# C54E4.5 Inositol oxygenase in Caenorhabditis elegans

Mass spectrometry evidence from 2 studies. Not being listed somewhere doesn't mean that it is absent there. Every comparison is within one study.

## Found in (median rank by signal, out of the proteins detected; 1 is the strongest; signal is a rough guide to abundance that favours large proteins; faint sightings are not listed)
young adult; no. 2100 of 5400 (1 study)

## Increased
adult day 12 vs adult day 2, both control RNAi [whole adult Caenorhabditis elegans worms fed E. coli HT115]: 2.9x (n=5)

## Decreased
tif-1A RNAi vs control RNAi at adult day 12 [whole adult Caenorhabditis elegans worms fed E. coli HT115]: 4.5x (n=5)